== GDF9, Growth/differentiation factor 9 in Bos taurus [Q9GK68] ==

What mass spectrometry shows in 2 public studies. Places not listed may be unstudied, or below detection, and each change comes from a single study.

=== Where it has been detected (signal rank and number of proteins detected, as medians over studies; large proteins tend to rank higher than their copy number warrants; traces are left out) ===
- 4-6 cell embryo	rank 760 of 1600 (1 study)
- 8-12 cell embryo	rank 760 of 1600 (1 study)
- embryo	rank 800 of 1700 (1 study)
- blastocyst	rank 920 of 2000 (1 study)